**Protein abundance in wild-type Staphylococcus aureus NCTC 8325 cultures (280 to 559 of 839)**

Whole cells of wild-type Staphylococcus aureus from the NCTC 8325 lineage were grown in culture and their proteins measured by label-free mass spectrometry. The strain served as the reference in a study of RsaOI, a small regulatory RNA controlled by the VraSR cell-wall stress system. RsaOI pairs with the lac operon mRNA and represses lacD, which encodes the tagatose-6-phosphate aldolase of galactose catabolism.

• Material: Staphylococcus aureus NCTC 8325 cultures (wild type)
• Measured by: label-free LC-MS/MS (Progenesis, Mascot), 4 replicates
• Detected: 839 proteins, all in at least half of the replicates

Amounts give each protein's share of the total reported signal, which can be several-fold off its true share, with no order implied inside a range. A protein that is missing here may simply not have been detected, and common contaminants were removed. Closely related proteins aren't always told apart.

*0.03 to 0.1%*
Id	Protein name
chdC	Coproheme decarboxylase
cshA	DEAD-box ATP-dependent RNA helicase CshA
ezrA	Septation ring formation regulator EzrA
femB	Aminoacyltransferase FemB
fmt	Methionyl-tRNA formyltransferase
gcvH	Glycine cleavage system H protein
glmU	Bifunctional protein GlmU
lepA	Elongation factor 4
lipA	Lipoyl synthase
panC	Pantothenate synthetase
rnj2	Ribonuclease J 2
SAOUHSC_00891	Putative peptidyl-prolyl cis-trans isomerase
walR	Transcriptional regulatory protein WalR
YP_498613.1	DNA gyrase subunit B
YP_498801.1	globin domain-containing protein
YP_498938.1	bacteriophage L54a single-stranded DNA binding protein
YP_499649.1	succinate dehydrogenase iron-sulfur subunit
YP_499703.1	hypothetical protein SAOUHSC_01163
YP_499910.1	hypothetical protein SAOUHSC_01383
YP_500243.1	hypothetical protein SAOUHSC_01735
YP_500599.1	UDP-N-acetylmuramyl tripeptide synthetase
YP_500775.1	S1 RNA-binding domain-containing protein
YP_500851.1	aminobenzoyl-glutamate utilization protein B
YP_501198.1	epimerase/dehydratase

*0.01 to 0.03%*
Id	Name
alaS	Alanine--tRNA ligase
alr1	Alanine racemase 1
atpF	ATP synthase subunit b
atpH	ATP synthase subunit delta
azo1	FMN-dependent NADPH-azoreductase
azoR	FMN-dependent NADH:quinone oxidoreductase
dagK	Diacylglycerol kinase
dnaA	Chromosomal replication initiator protein DnaA
dnaJ	Chaperone protein DnaJ
drp35	Lactonase drp35
ebpS	Elastin-binding protein EbpS
fabZ	3-hydroxyacyl-[acyl-carrier-protein] dehydratase FabZ
femA	Aminoacyltransferase FemA
fni	Isopentenyl-diphosphate delta-isomerase
folE2	GTP cyclohydrolase FolE2
ftnA	Bacterial non-heme ferritin
gpsA	Glycerol-3-phosphate dehydrogenase [NAD(P)+]
gpsB	Cell cycle protein GpsB
hemE	Uroporphyrinogen decarboxylase
hprK	HPr kinase/phosphorylase
lipM	Octanoyltransferase LipM
menD	2-succinyl-5-enolpyruvyl-6-hydroxy-3-cyclohexene-1-carboxylate synthase
mnmE	tRNA modification GTPase MnmE
msrA2	Peptide methionine sulfoxide reductase MsrA 2
mtnN	5'-methylthioadenosine/S-adenosylhomocysteine nucleosidase
murB	UDP-N-acetylenolpyruvoylglucosamine reductase
murE	UDP-N-acetylmuramoyl-L-alanyl-D-glutamate--L-lysine ligase
murG	UDP-N-acetylglucosamine--N-acetylmuramyl-(pentapeptide) pyrophosphoryl-undecaprenol N-acetylglucosamine transferase
murI	Glutamate racemase
nfo	Probable endonuclease 4
panB	3-methyl-2-oxobutanoate hydroxymethyltransferase
plsX	Phosphate acyltransferase
prfC	Peptide chain release factor 3
prsA	Foldase protein PrsA
queA	S-adenosylmethionine:tRNA ribosyltransferase-isomerase
rex	Redox-sensing transcriptional repressor Rex
rlmN	Probable dual-specificity RNA methyltransferase RlmN
rplR	Large ribosomal subunit protein uL18
rpmE2	Large ribosomal subunit protein bL31B
rpoC	DNA-directed RNA polymerase subunit beta'
rpsF	Small ribosomal subunit protein bS6
rpsL	Small ribosomal subunit protein uS12
rpsO	Small ribosomal subunit protein uS15
rpsP	Small ribosomal subunit protein bS16
rsmA	Ribosomal RNA small subunit methyltransferase A
SAOUHSC_00553	3-hexulose-6-phosphate synthase
SAOUHSC_00951	Putative phosphoesterase SAOUHSC_00951
SAOUHSC_01610	Bacilliredoxin SAOUHSC_01610
SAOUHSC_01719	UPF0473 protein SAOUHSC_01719
SAOUHSC_01855	UPF0478 protein SAOUHSC_01855
SAOUHSC_02829	Putative NAD(P)H nitroreductase SAOUHSC_02829
sarA	Transcriptional regulator SarA
sceD	Probable transglycosylase SceD
srrA	Transcriptional regulatory protein SrrA
thiM	Hydroxyethylthiazole kinase
trxA	Thioredoxin
tsaD	tRNA N6-adenosine threonylcarbamoyltransferase
ureC	Urease subunit alpha
ureG	Urease accessory protein UreG
vraR	Response regulator protein VraR
YP_008530243.1	30S ribosomal protein S10
YP_498624.1	replicative DNA helicase
YP_498794.1	hypothetical protein SAOUHSC_00197
YP_498831.1	6-phospho-beta-glucosidase
YP_498970.1	hypothetical protein SAOUHSC_00382
YP_499021.1	alpha amylase family protein
YP_499041.1	hypothetical protein SAOUHSC_00462
YP_499046.1	pur operon repressor
YP_499103.1	hypothetical protein SAOUHSC_00531
YP_499114.1	hypothetical protein SAOUHSC_00542
YP_499144.1	mevalonate kinase
YP_499197.1	hypothetical protein SAOUHSC_00637
YP_499326.1	preprotein translocase subunit SecA
YP_499345.1	hypothetical protein SAOUHSC_00788
YP_499358.1	carboxylesterase
YP_499374.1	hypothetical protein SAOUHSC_00819
YP_499419.1	D-isomer specific 2-hydroxyacid dehydrogenase NAD binding domain-containing protein
YP_499462.1	hypothetical protein SAOUHSC_00909
YP_499465.1	ATP-dependent Clp protease ATP-binding subunit ClpB
YP_499516.1	lipoyltransferase and lipoate-protein ligase
YP_499577.1	phosphocarrier protein HPr
YP_499587.1	peptide deformylase
YP_499603.1	inositol monophosphatase family protein
YP_499607.1	hypothetical protein SAOUHSC_01061
YP_499638.1	phenylalanyl-tRNA synthetase subunit beta
YP_499642.1	hypothetical protein SAOUHSC_01098
YP_499680.1	hypothetical protein SAOUHSC_01138
YP_499707.1	dihydroorotase
YP_499725.1	hypothetical protein SAOUHSC_01186
YP_499789.1	hypothetical protein SAOUHSC_01256
YP_499794.1	competence-damage inducible protein cinA
YP_499798.1	hypothetical protein SAOUHSC_01265
YP_499799.1	hypothetical protein SAOUHSC_01266
YP_499816.1	hypothetical protein SAOUHSC_01284
YP_499928.1	diaminopimelate decarboxylase
YP_499958.1	hypothetical protein SAOUHSC_01433
YP_499979.1	hypothetical protein SAOUHSC_01460
YP_499985.1	penicillin-binding protein 2
YP_499993.1	hypothetical protein SAOUHSC_01475
YP_499998.1	hypothetical protein SAOUHSC_01480
YP_500005.1	ubiquinone/menaquinone biosynthesis methyltransferase
YP_500015.2	cytidylate kinase
YP_500017.1	hypothetical protein SAOUHSC_01499
YP_500109.1	hypothetical protein SAOUHSC_01594
YP_500112.1	pyrroline-5-carboxylate reductase
YP_500130.1	DNA repair protein RecN
YP_500138.1	acetyl-CoA carboxylase biotin carboxyl carrier protein
YP_500158.1	glucokinase
YP_500226.1	hypothetical protein SAOUHSC_01717
YP_500317.1	hypothetical protein SAOUHSC_01812
YP_500326.1	hypothetical protein SAOUHSC_01821
YP_500356.1	bifunctional 3-deoxy-7-phosphoheptulonate synthase/chorismate mutase
YP_500362.1	hypothetical protein SAOUHSC_01858
YP_500434.1	type I restriction-modification system subunit M
YP_500476.1	hypothetical protein SAOUHSC_01979
YP_500479.1	ribosomal large subunit pseudouridine synthase D
YP_500593.1	methionine aminopeptidase
YP_500623.2	nicotinate phosphoribosyltransferase
YP_500640.1	hypothetical protein SAOUHSC_02150
YP_500838.1	transcription termination factor Rho
YP_500846.1	hypothetical protein SAOUHSC_02370
YP_500860.1	hypothetical protein SAOUHSC_02383
YP_500873.1	hypothetical protein SAOUHSC_02396
YP_500884.1	arginase
YP_501005.1	molybdopterin biosynthesis protein MoeA
YP_501016.1	hypothetical protein SAOUHSC_02554
YP_501065.1	hypothetical protein SAOUHSC_02604
YP_501091.1	hypothetical protein SAOUHSC_02630
YP_501109.1	malate:quinone oxidoreductase
YP_501114.1	hypothetical protein SAOUHSC_02652
YP_501161.1	hypothetical protein SAOUHSC_02699
YP_501208.1	hypothetical protein SAOUHSC_02747
YP_501315.1	hydroxymethylglutaryl-CoA reductase
YP_501352.1	hypothetical protein SAOUHSC_02899
YP_501365.1	hypothetical protein SAOUHSC_02912

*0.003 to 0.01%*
Gene or accession	Protein
apt	Adenine phosphoribosyltransferase
argR	Arginine repressor
aroA	3-phosphoshikimate 1-carboxyvinyltransferase
aroB	3-dehydroquinate synthase
cgoX	Coproporphyrinogen III oxidase
copZ	Copper chaperone CopZ
cpfC	Coproporphyrin III ferrochelatase
gmk	Guanylate kinase
gtaB	UTP--glucose-1-phosphate uridylyltransferase
hemC	Porphobilinogen deaminase
hisS	Histidine--tRNA ligase
hslV	ATP-dependent protease subunit HslV
hutG	Formimidoylglutamase
hutH	Histidine ammonia-lyase
infC	Translation initiation factor IF-3
ltaS	Lipoteichoic acid synthase
luxS	S-ribosylhomocysteine lyase
mcsB	Protein-arginine kinase
mecA	Adapter protein MecA
mgrA	HTH-type transcriptional regulator MgrA
msrB	Peptide methionine sulfoxide reductase MsrB
nfrA	NADPH-dependent oxidoreductase
purH	Bifunctional purine biosynthesis protein PurH
pyrR	Bifunctional protein PyrR
qoxA	Probable quinol oxidase subunit 2
rny	Ribonuclease Y
rplP	Large ribosomal subunit protein uL16
rplS	Large ribosomal subunit protein bL19
rplW	Large ribosomal subunit protein uL23
rpmA	Large ribosomal subunit protein bL27
rpmC	Large ribosomal subunit protein uL29
rpsS	Small ribosomal subunit protein uS19
rsbW	Serine-protein kinase RsbW
rsmH	Ribosomal RNA small subunit methyltransferase H
ruvB	Holliday junction branch migration complex subunit RuvB
SAOUHSC_01349	Uncharacterized protein SAOUHSC_01349
SAOUHSC_01408	TelA-like protein SAOUHSC_01408
SAOUHSC_01413	Uncharacterized protein SAOUHSC_01413
SAOUHSC_01436	Bacilliredoxin SAOUHSC_01436
SAOUHSC_01664	Putative pyruvate, phosphate dikinase regulatory protein
SAOUHSC_01815	UPF0173 metal-dependent hydrolase SAOUHSC_01815
SAOUHSC_01859	UPF0354 protein SAOUHSC_01859
SAOUHSC_02373	L-aspartate--L-methionine ligase
SAOUHSC_02778	Uncharacterized oxidoreductase SAOUHSC_02778
SAOUHSC_03022	UPF0312 protein SAOUHSC_03022
sodM	Superoxide dismutase [Mn/Fe] 2
spoVG	Putative septation protein SpoVG
tgt	Queuine tRNA-ribosyltransferase
trhO	tRNA uridine(34) hydroxylase
udk	Uridine kinase
ureE	Urease accessory protein UreE
ybeY	Endoribonuclease YbeY
YP_498823.1	hypothetical protein SAOUHSC_00228
YP_498945.1	hypothetical protein SAOUHSC_00356
YP_499025.1	DNA polymerase III subunits gamma and tau
YP_499057.1	hypothetical protein SAOUHSC_00480
YP_499066.1	dihydropteroate synthase
YP_499110.1	haloacid dehalogenase-like hydrolase
YP_499111.1	hypothetical protein SAOUHSC_00539
YP_499120.1	hypothetical protein SAOUHSC_00548
YP_499122.1	hypothetical protein SAOUHSC_00550
YP_499126.2	SIS domain-containing protein
YP_499145.1	mevalonate diphosphate decarboxylase
YP_499198.1	hypothetical protein SAOUHSC_00638
YP_499211.1	iron compound ABC transporter ATP-binding protein
YP_499215.1	hypothetical protein SAOUHSC_00656
YP_499238.1	hypothetical protein SAOUHSC_00679
YP_499328.1	peptide chain release factor 2
YP_499398.1	hypothetical protein SAOUHSC_00844
YP_499456.1	signal peptidase IB
YP_499623.1	hypothetical protein SAOUHSC_01077
YP_499636.1	hypothetical protein SAOUHSC_01091
YP_499651.1	nucleoside-triphosphatase
YP_499708.1	carbamoyl phosphate synthase small subunit
YP_499723.1	sun protein
YP_499800.1	2-oxoglutarate ferredoxin oxidoreductase subunit beta
YP_499850.1	homoserine dehydrogenase
YP_499851.1	threonine synthase
YP_499951.1	hypothetical protein SAOUHSC_01425
YP_499959.1	dihydrofolate reductase
YP_499974.1	hypothetical protein SAOUHSC_01454
YP_500016.1	L-asparaginase
YP_500091.1	helix-turn-helix domain-containing protein
YP_500102.1	ribosomal large subunit pseudouridine synthase B
YP_500107.1	transcriptional regulator Fur
YP_500108.1	NUDIX domain-containing protein
YP_500121.1	peptidase T
YP_500129.1	dihydrolipoamide dehydrogenase
YP_500190.1	16S ribosomal RNA methyltransferase RsmE
YP_500225.1	hypothetical protein SAOUHSC_01716
YP_500242.2	recombination factor protein RarA
YP_500271.1	folylpolyglutamate synthase/dihydrofolate synthase
YP_500273.1	hypothetical protein SAOUHSC_01768
YP_500301.1	DNA polymerase I
YP_500372.1	hypothetical protein SAOUHSC_01869
YP_500385.1	hypothetical protein SAOUHSC_01882
YP_500409.1	hypothetical protein SAOUHSC_01908
YP_500470.1	3'-5' exoribonuclease YhaM
YP_500496.1	hypothetical protein SAOUHSC_01999
YP_500576.1	phage repressor protein
YP_500598.1	hypothetical protein SAOUHSC_02106
YP_500642.1	ABC transporter ATP-binding protein
YP_500741.1	hypothetical protein SAOUHSC_02259
YP_500748.1	fructokinase
YP_500749.1	sucrose-6-phosphate hydrolase
YP_500776.1	RNA polymerase sigma factor SigB
YP_500809.1	phosphomethylpyrimidine kinase
YP_500836.1	thymidine kinase
YP_500864.1	hypothetical protein SAOUHSC_02387
YP_500900.1	ABC transporter substrate-binding protein
YP_500913.1	hypothetical protein SAOUHSC_02445
YP_500935.1	alpha-acetolactate decarboxylase
YP_501047.1	hypothetical protein SAOUHSC_02585
YP_501068.1	urocanate hydratase
YP_501200.1	2-dehydropantoate 2-reductase
YP_501287.1	hypothetical protein SAOUHSC_02828
YP_501298.1	L-serine dehydratase iron-sulfur-dependent subunit beta
YP_501398.1	sulfite reductase (NADPH) flavoprotein subunit alpha
YP_501482.1	hypothetical protein SAOUHSC_03034
YP_501495.1	hypothetical protein SAOUHSC_03049
YP_501496.1	16S rRNA methyltransferase GidB